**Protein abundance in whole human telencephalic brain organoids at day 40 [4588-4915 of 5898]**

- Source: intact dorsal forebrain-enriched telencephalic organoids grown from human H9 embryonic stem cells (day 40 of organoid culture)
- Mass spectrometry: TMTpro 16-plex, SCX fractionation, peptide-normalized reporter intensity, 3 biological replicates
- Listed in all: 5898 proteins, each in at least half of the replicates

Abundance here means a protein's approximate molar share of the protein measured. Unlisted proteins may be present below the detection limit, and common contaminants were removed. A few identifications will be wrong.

MSL complex subunit 3 (MSL3): 29 ppm; BRCA2-interacting transcriptional repressor EMSY (EMSY): 29 ppm; Tumor necrosis factor receptor superfamily member 10B (TNFRSF10B): 28 ppm; Bifunctional peptidase and (3S)-lysyl hydroxylase JMJD7 (JMJD7): 28 ppm; NPC intracellular cholesterol transporter 1 (NPC1): 28 ppm; Guanine nucleotide exchange factor C9orf72 (C9orf72): 28 ppm; PALM2-AKAP2 fusion protein (PALM2AKAP2): 28 ppm; Chromatin remodeling regulator CECR2 (CECR2): 28 ppm; Kinetochore protein NDC80 homolog (NDC80): 28 ppm; MORC family CW-type zinc finger protein 3 (MORC3): 28 ppm; XK-related protein 7 (XKR7): 28 ppm; Fatty-acid amide hydrolase 1 (FAAH): 28 ppm; Apolipoprotein L2 (APOL2): 28 ppm; Ribonucleases P/MRP protein subunit POP1 (POP1): 28 ppm; Protein PRRC2B (PRRC2B): 28 ppm; Chromodomain-helicase-DNA-binding protein 7 (CHD7): 28 ppm; Type 2 phosphatidylinositol 4,5-bisphosphate 4-phosphatase (PIP4P2): 28 ppm; TBC1 domain family member 7 (TBC1D7): 28 ppm; Mitochondrial outer membrane protein SLC25A46 (SLC25A46): 28 ppm; Armadillo repeat-containing X-linked protein 2 (ARMCX2): 28 ppm.
Nucleoporin NDC1 (NDC1): 28 ppm; PDZ domain-containing protein 8 (PDZD8): 28 ppm; Anaphase-promoting complex subunit 2 (ANAPC2): 28 ppm; Biotin--protein ligase (HLCS): 28 ppm; Inhibitor of nuclear factor kappa-B kinase subunit beta (IKBKB): 28 ppm; Heterogeneous nuclear ribonucleoprotein D-like (HNRNPDL): 28 ppm; Glycerophosphodiester phosphodiesterase 1 (GDE1): 28 ppm; Beta-adrenergic receptor kinase 1 (GRK2): 28 ppm; Protein ELYS (AHCTF1): 28 ppm; Pyruvate dehydrogenase phosphatase regulatory subunit, mitochondrial (PDPR): 28 ppm; Collagen alpha-3(VI) chain (COL6A3): 28 ppm; Sex comb on midleg-like protein 2 (SCML2): 28 ppm; Vesicle-associated membrane protein 7 (VAMP7): 28 ppm; Kalirin (KALRN): 28 ppm; Serine palmitoyltransferase 2 (SPTLC2): 28 ppm; Mitochondrial inner membrane m-AAA protease component paraplegin (SPG7): 28 ppm; Alpha-tocopherol transfer protein-like (TTPAL): 28 ppm; Serine/threonine-protein kinase BRSK1 (BRSK1): 28 ppm; FHF complex subunit HOOK-interacting protein 1B (FHIP1B): 28 ppm; Zinc finger MYND domain-containing protein 11 (ZMYND11): 28 ppm.
Sacsin (SACS): 28 ppm; RUN and FYVE domain-containing protein 2 (RUFY2): 28 ppm; Vam6/Vps39-like protein (VPS39): 28 ppm; Thioredoxin domain-containing protein 15 (TXNDC15): 28 ppm; Smad nuclear-interacting protein 1 (SNIP1): 28 ppm; Zinc finger protein 532 (ZNF532): 28 ppm; Choline/ethanolaminephosphotransferase 1 (CEPT1): 28 ppm; TSC22 domain family protein 4 (TSC22D4): 28 ppm; Apoptosis regulator Bcl-2 (BCL2): 28 ppm; NCK-interacting protein with SH3 domain (NCKIPSD): 28 ppm; Motile sperm domain-containing protein 2 (MOSPD2): 28 ppm; Mitogen-activated protein kinase 11 (MAPK11): 28 ppm; Transmembrane protein 87A (TMEM87A): 28 ppm; Cytochrome c oxidase assembly factor 4 homolog, mitochondrial (COA4): 28 ppm; General transcription factor IIH subunit 3 (GTF2H3): 28 ppm; Protein kinase C and casein kinase substrate in neurons protein 3 (PACSIN3): 28 ppm; Mitochondrial basic amino acids transporter (SLC25A29): 28 ppm; Nidogen-2 (NID2): 28 ppm; AP-3 complex subunit mu-2 (AP3M2): 27 ppm; Androgen-induced gene 1 protein (AIG1): 27 ppm.
Calsyntenin-3 (CLSTN3): 27 ppm; MBT domain-containing protein 1 (MBTD1): 27 ppm; ATP synthase F(1) complex subunit beta, mitochondrial (ATP5F1B): 27 ppm; Vacuolar protein sorting-associated protein 37B (VPS37B): 27 ppm; Threonylcarbamoyl-AMP synthase (YRDC): 27 ppm; Polyphosphoinositide phosphatase (FIG4): 27 ppm; Prolyl 4-hydroxylase subunit alpha-2 (P4HA2): 27 ppm; Glutamate receptor 3 (GRIA3): 27 ppm; Bifunctional peptidase and arginyl-hydroxylase JMJD5 (KDM8): 27 ppm; Lumican (LUM): 27 ppm; HAUS augmin-like complex subunit 2 (HAUS2): 27 ppm; Ubiquitin-conjugating enzyme E2 E1 (UBE2E1): 27 ppm; StAR-related lipid transfer protein 7, mitochondrial (STARD7): 27 ppm; Olfactomedin-like protein 3 (OLFML3): 27 ppm; Mitochondrial inner membrane protein Mpv17 (MPV17): 27 ppm; Kelch-like protein 26 (KLHL26): 27 ppm; C-Jun-amino-terminal kinase-interacting protein 1 (MAPK8IP1): 27 ppm; Epididymis-specific alpha-mannosidase (MAN2B2): 27 ppm; Annexin A1 (ANXA1): 27 ppm; Ubiquitin-associated protein 2 (UBAP2): 27 ppm.
DNA polymerase epsilon subunit 4 (POLE4): 27 ppm; Synaptogyrin-3 (SYNGR3): 27 ppm; Eukaryotic peptide chain release factor GTP-binding subunit ERF3B (GSPT2): 27 ppm; Phosphatidylinositol 4-kinase beta (PI4KB): 27 ppm; Sorting nexin-17 (SNX17): 27 ppm; N-acylglucosamine 2-epimerase (RENBP): 27 ppm; Gap junction gamma-1 protein (GJC1): 27 ppm; Delta-1-pyrroline-5-carboxylate synthase (ALDH18A1): 27 ppm; Serine/threonine-protein kinase BRSK2 (BRSK2): 27 ppm; Zinc finger X-chromosomal protein (ZFX): 27 ppm; Collagen alpha-2(VI) chain (COL6A2): 27 ppm; Protein KTI12 homolog (KTI12): 27 ppm; Chromogranin-A (CHGA): 27 ppm; Ephrin type-A receptor 7 (EPHA7): 27 ppm; Sal-like protein 1 (SALL1): 27 ppm; Intraflagellar transport protein 57 homolog (IFT57): 27 ppm; TRIO and F-actin-binding protein (TRIOBP): 27 ppm; Exportin-6 (XPO6): 27 ppm; O-phosphoseryl-tRNA(Sec) selenium transferase (SEPSECS): 27 ppm; Sestrin-3 (SESN3): 27 ppm.
Helicase SRCAP (SRCAP): 27 ppm; Helicase-like transcription factor (HLTF): 26 ppm; Anaphase-promoting complex subunit 5 (ANAPC5): 26 ppm; E3 ubiquitin-protein ligase HACE1 (HACE1): 26 ppm; Serine/threonine-protein phosphatase 6 regulatory ankyrin repeat subunit B (ANKRD44): 26 ppm; NADPH-dependent 3-demethoxyubiquinone 3-hydroxylase, mitochondrial (COQ7): 26 ppm; Maestro heat-like repeat-containing protein family member 1 (MROH1): 26 ppm; Mannan-binding lectin serine protease 1 (MASP1): 26 ppm; Crooked neck-like protein 1 (CRNKL1): 26 ppm; E3 ubiquitin-protein ligase TRIM32 (TRIM32): 26 ppm; POU domain, class 3, transcription factor 2 (POU3F2): 26 ppm; Arginine-glutamic acid dipeptide repeats protein (RERE): 26 ppm; Zinc finger protein 691 (ZNF691): 26 ppm; Putative monooxygenase p33MONOX (KIAA1191): 26 ppm; Poliovirus receptor (PVR): 26 ppm; Cullin-7 (CUL7): 26 ppm; Tripartite motif-containing protein 5 (TRIM5): 26 ppm; Receptor-type tyrosine-protein phosphatase alpha (PTPRA): 26 ppm; Cyclin-Y (CCNY): 26 ppm; DnaJ homolog subfamily B member 12 (DNAJB12): 26 ppm.
Pantothenate kinase 2, mitochondrial (PANK2): 26 ppm; Zinc finger protein 423 (ZNF423): 26 ppm; RAB6A-GEF complex partner protein 2 (RGP1): 26 ppm; Syntaxin-17 (STX17): 26 ppm; ATPase family AAA domain-containing protein 2 (ATAD2): 26 ppm; Vacuolar protein sorting-associated protein 53 homolog (VPS53): 26 ppm; Rho guanine nucleotide exchange factor 9 (ARHGEF9): 26 ppm; Pre-mRNA cleavage complex 2 protein Pcf11 (PCF11): 26 ppm; Arf-GAP with SH3 domain, ANK repeat and PH domain-containing protein 1 (ASAP1): 26 ppm; A-kinase anchor protein 7 isoform gamma (AKAP7): 26 ppm; Solute carrier family 22 member 23 (SLC22A23): 26 ppm; Protein spinster homolog 1 (SPNS1): 26 ppm; Transcription factor AP-4 (TFAP4): 26 ppm; Zinc finger protein 64 (ZFP64): 26 ppm; Serine/threonine-protein phosphatase 2B catalytic subunit gamma isoform (PPP3CC): 26 ppm; Plexin domain-containing protein 2 (PLXDC2): 26 ppm; WD repeat-containing protein 89 (WDR89): 26 ppm; High mobility group protein 20A (HMG20A): 26 ppm; Intermembrane lipid transfer protein VPS13C (VPS13C): 26 ppm; Anoctamin-10 (ANO10): 26 ppm.
Valine--tRNA ligase, mitochondrial (VARS2): 26 ppm; Multiple epidermal growth factor-like domains protein 9 (MEGF9): 26 ppm; Gamma-interferon-inducible protein 16 (IFI16): 26 ppm; DNA polymerase alpha subunit B (POLA2): 26 ppm; Neurogenic locus notch homolog protein 1 (NOTCH1): 26 ppm; Suppressor of tumorigenicity 7 protein (ST7): 26 ppm; Ankyrin repeat and KH domain-containing protein 1 (ANKHD1): 26 ppm; tRNA (uracil-5-)-methyltransferase homolog A (TRMT2A): 26 ppm; Nuclear receptor coactivator 1 (NCOA1): 26 ppm; Atlastin-2 (ATL2): 26 ppm; Protein adenylyltransferase SelO, mitochondrial (SELENOO): 26 ppm; Cyclin-T2 (CCNT2): 26 ppm; Malonyl-CoA decarboxylase, mitochondrial (MLYCD): 25 ppm; PRKCA-binding protein (PICK1): 25 ppm; Nuclear receptor corepressor 1 (NCOR1): 25 ppm; Rab GTPase-activating protein 1-like (RABGAP1L): 25 ppm; Sphingosine 1-phosphate receptor 1 (S1PR1): 25 ppm; 85/88 kDa calcium-independent phospholipase A2 (PLA2G6): 25 ppm; Coiled-coil domain-containing protein 9 (CCDC9): 25 ppm; Cytoplasmic tRNA 2-thiolation protein 2 (CTU2): 25 ppm.
Nucleolar protein 6 (NOL6): 25 ppm; Zinc finger protein 687 (ZNF687): 25 ppm; MAP kinase-activated protein kinase 2 (MAPKAPK2): 25 ppm; Thyroid receptor-interacting protein 11 (TRIP11): 25 ppm; Protein AMN1 homolog (AMN1): 25 ppm; Mediator of RNA polymerase II transcription subunit 6 (MED6): 25 ppm; GRB10-interacting GYF protein 1 (GIGYF1): 25 ppm; Sodium- and chloride-dependent taurine transporter (SLC6A6): 25 ppm; E3 ubiquitin-protein ligase UBR1 (UBR1): 25 ppm; Pleckstrin homology domain-containing family O member 1 (PLEKHO1): 25 ppm; Synaptotagmin-11 (SYT11): 25 ppm; Homeobox-containing protein 1 (HMBOX1): 25 ppm; Kazrin (KAZN): 25 ppm; Biorientation of chromosomes in cell division protein 1-like 1 (BOD1L1): 25 ppm; Thioredoxin domain-containing protein 16 (TXNDC16): 25 ppm; Ras GTPase-activating-like protein IQGAP3 (IQGAP3): 25 ppm; Actin-binding LIM protein 1 (ABLIM1): 25 ppm; Zinc finger protein 629 (ZNF629): 25 ppm; LON peptidase N-terminal domain and RING finger protein 2 (LONRF2): 25 ppm; Inositol hexakisphosphate and diphosphoinositol-pentakisphosphate kinase 2 (PPIP5K2): 25 ppm.
Nuclear receptor subfamily 2 group C member 2 (NR2C2): 25 ppm; Cytosolic 5'-nucleotidase 3A (NT5C3A): 25 ppm; RNA exonuclease 4 (REXO4): 25 ppm; TRAF3-interacting protein 1 (TRAF3IP1): 25 ppm; E3 ubiquitin-protein ligase AMFR (AMFR): 25 ppm; Multiple PDZ domain protein (MPDZ): 25 ppm; Mitochondrial amidoxime reducing component 2 (MTARC2): 25 ppm; Ras-related protein Rab-4B (RAB4B): 25 ppm; ATP-dependent RNA helicase DDX51 (DDX51): 25 ppm; Ribokinase (RBKS): 25 ppm; Protein NEDD1 (NEDD1): 25 ppm; Integrin alpha-5 (ITGA5): 25 ppm; Storkhead-box protein 2 (STOX2): 25 ppm; Sulfotransferase 4A1 (SULT4A1): 25 ppm; Tubulin beta-6 chain (TUBB6): 25 ppm; Beta-1,4-galactosyltransferase 5 (B4GALT5): 25 ppm; Dedicator of cytokinesis protein 3 (DOCK3): 25 ppm; Aldo-keto reductase family 1 member C3 (AKR1C3): 25 ppm; Zinc finger protein RFP (TRIM27): 25 ppm; Synaptotagmin-4 (SYT4): 25 ppm.
Phospholipase DDHD1 (DDHD1): 25 ppm; Serine/threonine-protein kinase WNK3 (WNK3): 25 ppm; Hippocalcin-like protein 4 (HPCAL4): 25 ppm; Sialate O-acetylesterase (SIAE): 25 ppm; Ras-related GTP-binding protein D (RRAGD): 24 ppm; Cell cycle checkpoint protein RAD17 (RAD17): 24 ppm; Sodium/calcium exchanger 1 (SLC8A1): 24 ppm; Acyl-CoA-binding domain-containing protein 5 (ACBD5): 24 ppm; Guanylate cyclase soluble subunit alpha-2 (GUCY1A2): 24 ppm; BSD domain-containing protein 1 (BSDC1): 24 ppm; Large ribosomal subunit protein bL9m (MRPL9): 24 ppm; Tetratricopeptide repeat protein 27 (TTC27): 24 ppm; DISP complex protein LRCH3 (LRCH3): 24 ppm; Collagen alpha-1(II) chain (COL2A1): 24 ppm; Zinc finger protein 292 (ZNF292): 24 ppm; Alpha-L-iduronidase (IDUA): 24 ppm; Exocyst complex component 6 (EXOC6): 24 ppm; Conserved oligomeric Golgi complex subunit 2 (COG2): 24 ppm; Protein FAM91A1 (FAM91A1): 24 ppm; HEAT repeat-containing protein 3 (HEATR3): 24 ppm.
Amyloid-beta A4 precursor protein-binding family A member 2 (APBA2): 24 ppm; Transmembrane protein 161B (TMEM161B): 24 ppm; Thrombospondin type-1 domain-containing protein 7A (THSD7A): 24 ppm; Probable ATP-dependent RNA helicase DHX34 (DHX34): 24 ppm; ATP-dependent DNA helicase DDX31 (DDX31): 24 ppm; DNA-directed RNA polymerase III subunit RPC1 (POLR3A): 24 ppm; Cortactin-binding protein 2 (CTTNBP2): 24 ppm; Aquaporin-4 (AQP4): 24 ppm; Nuclear factor 1 X-type (NFIX): 24 ppm; GRIP and coiled-coil domain-containing protein 1 (GCC1): 24 ppm; General transcription factor IIH subunit 4 (GTF2H4): 24 ppm; N(6)-adenosine-methyltransferase non-catalytic subunit METTL14 (METTL14): 24 ppm; UDP-N-acetylhexosamine pyrophosphorylase (UAP1): 24 ppm; Tyrosine-protein kinase Fyn (FYN): 24 ppm; Tyrosine-protein kinase transmembrane receptor ROR2 (ROR2): 24 ppm; Fanconi anemia core complex-associated protein 100 (FAAP100): 24 ppm; GPI-N-acetylgalactosamine transferase PGAP4 (PGAP4): 24 ppm; DNA-binding protein REPIN1 (REPIN1): 24 ppm; H(+)/Cl(-) exchange transporter 3 (CLCN3): 24 ppm; Epidermal growth factor receptor (EGFR): 24 ppm.
Nuclear distribution protein nudE homolog 1 (NDE1): 24 ppm; GPI ethanolamine phosphate transferase 3, catalytic subunit (PIGO): 24 ppm; E3 ubiquitin-protein ligase RNF167 (RNF167): 24 ppm; Sodium bicarbonate cotransporter 3 (SLC4A7): 24 ppm; Microprocessor complex subunit DGCR8 (DGCR8): 24 ppm; Scavenger receptor class B member 1 (SCARB1): 24 ppm; ATP-binding cassette sub-family C member 4 (ABCC4): 24 ppm; N(4)-(beta-N-acetylglucosaminyl)-L-asparaginase (AGA): 24 ppm; Sphingomyelin phosphodiesterase (SMPD1): 24 ppm; AP-5 complex subunit sigma-1 (AP5S1): 24 ppm; Protein fem-1 homolog B (FEM1B): 24 ppm; DNA-directed RNA polymerase III subunit RPC2 (POLR3B): 24 ppm; Dual E2 ubiquitin-conjugating enzyme/E3 ubiquitin-protein ligase BIRC6 (BIRC6): 24 ppm; Sodium/calcium exchanger 2 (SLC8A2): 24 ppm; N-sulphoglucosamine sulphohydrolase (SGSH): 24 ppm; E3 ubiquitin-protein ligase RNF25 (RNF25): 24 ppm; AP-5 complex subunit mu-1 (AP5M1): 24 ppm; Condensin-2 complex subunit G2 (NCAPG2): 24 ppm; Retinitis pigmentosa 9 protein (RP9): 24 ppm; Putative RNA-binding protein 15B (RBM15B): 24 ppm.
Sorting nexin-8 (SNX8): 24 ppm; Leucine-rich repeat-containing protein 17 (LRRC17): 24 ppm; GTP-binding protein 10 (GTPBP10): 24 ppm; PILR alpha-associated neural protein (PIANP): 24 ppm; Protein C-mannosyl-transferase DPY19L3 (DPY19L3): 24 ppm; Transmembrane protein 177 (TMEM177): 24 ppm; Cyclin-G-associated kinase (GAK): 23 ppm; Pre-mRNA-splicing factor SLU7 (SLU7): 23 ppm; N-acetyl-beta-glucosaminyl-glycoprotein 4-beta-N-acetylgalactosaminyltransferase 1 (B4GALNT4): 23 ppm; Attractin (ATRN): 23 ppm; Tubulin-specific chaperone cofactor E-like protein (TBCEL): 23 ppm; Extracellular superoxide dismutase [Cu-Zn] (SOD3): 23 ppm; Peroxidasin homolog (PXDN): 23 ppm; Nuclear receptor coactivator 2 (NCOA2): 23 ppm; U3 small nucleolar RNA-associated protein 25 homolog (UTP25): 23 ppm; Protein EFR3 homolog B (EFR3B): 23 ppm; Mediator of RNA polymerase II transcription subunit 15 (MED15): 23 ppm; F-box/WD repeat-containing protein 9 (FBXW9): 23 ppm; Arf-GAP with dual PH domain-containing protein 1 (ADAP1): 23 ppm; Glycogen phosphorylase, liver form (PYGL): 23 ppm.
RISC-loading complex subunit TARBP2 (TARBP2): 23 ppm; Serine-protein kinase ATM (ATM): 23 ppm; Putative pre-mRNA-splicing factor ATP-dependent RNA helicase DHX32 (DHX32): 23 ppm; Coiled-coil domain-containing protein 186 (CCDC186): 23 ppm; G-protein coupled receptor-associated protein LMBRD2 (LMBRD2): 23 ppm; Lon protease homolog 2, peroxisomal (LONP2): 23 ppm; Protein C-mannosyl-transferase DPY19L1 (DPY19L1): 23 ppm; Probable E3 ubiquitin-protein ligase DTX3 (DTX3): 23 ppm; E3 ubiquitin-protein ligase SH3RF1 (SH3RF1): 23 ppm; Serine/threonine-protein kinase tousled-like 2 (TLK2): 23 ppm; Integrator complex subunit 5 (INTS5): 23 ppm; Divergent protein kinase domain 2A (DIPK2A): 23 ppm; CD166 antigen (ALCAM): 23 ppm; Protein FAM98A (FAM98A): 23 ppm; CCN family member 1 (CCN1): 23 ppm; Abscission/NoCut checkpoint regulator (ZFYVE19): 23 ppm; PHD finger protein 10 (PHF10): 23 ppm; Proteasome activator complex subunit 4 (PSME4): 23 ppm; DNA ligase 4 (LIG4): 23 ppm; Bromodomain-containing protein 8 (BRD8): 23 ppm.
Cytohesin-3 (CYTH3): 23 ppm; Ribosomal RNA-processing protein 8 (RRP8): 23 ppm; Serine/threonine-protein kinase D1 (PRKD1): 23 ppm; Tyrosine-protein kinase ABL1 (ABL1): 23 ppm; STE20-related kinase adapter protein alpha (STRADA): 23 ppm; Ras-associated and pleckstrin homology domains-containing protein 1 (RAPH1): 23 ppm; Guanylate cyclase soluble subunit beta-1 (GUCY1B1): 23 ppm; Nuclear receptor subfamily 2 group F member 6 (NR2F6): 23 ppm; 1-phosphatidylinositol 4,5-bisphosphate phosphodiesterase eta-1 (PLCH1): 23 ppm; Protein TASOR (TASOR): 23 ppm; Lysine-specific demethylase 5B (KDM5B): 23 ppm; Transcription initiation factor TFIID subunit 7 (TAF7): 23 ppm; Metal transporter CNNM3 (CNNM3): 23 ppm; Coiled-coil domain-containing protein 8 (CCDC8): 23 ppm; Alpha-1,6-mannosyl-glycoprotein 2-beta-N-acetylglucosaminyltransferase (MGAT2): 23 ppm; Disabled homolog 1 (DAB1): 23 ppm; Succinate dehydrogenase assembly factor 2, mitochondrial (SDHAF2): 23 ppm; Peripherin (PRPH): 23 ppm; BAG family molecular chaperone regulator 3 (BAG3): 23 ppm; Cocaine esterase (CES2): 23 ppm.
Kinesin-like protein KIF1B (KIF1B): 23 ppm; DNA fragmentation factor subunit beta (DFFB): 22 ppm; Proline-rich protein 12 (PRR12): 22 ppm; GRAM domain-containing protein 4 (GRAMD4): 22 ppm; Cytoplasmic dynein 2 heavy chain 1 (DYNC2H1): 22 ppm; Mitogen-activated protein kinase kinase kinase 4 (MAP3K4): 22 ppm; Numb-like protein (NUMBL): 22 ppm; PH and SEC7 domain-containing protein 2 (PSD2): 22 ppm.